Title: Schizosaccharomyces pombe ibp1 (Dual specificity phosphatase ibp1) [Q8WZK3]

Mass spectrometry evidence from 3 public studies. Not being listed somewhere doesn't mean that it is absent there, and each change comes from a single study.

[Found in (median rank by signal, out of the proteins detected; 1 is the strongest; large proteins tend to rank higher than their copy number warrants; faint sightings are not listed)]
- cultured cells  #2200 of 3600 (1 study)

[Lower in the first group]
- phosphate-free medium for 24 h vs before starvation [Schizosaccharomyces pombe whole-cell lysates]: 1.8×
- phosphate starvation for 12 h vs phosphate-replete medium [culture medium of Schizosaccharomyces pombe cells grown in defined synthetic medium for 12 h]: quantified only in phosphate-replete (n=3)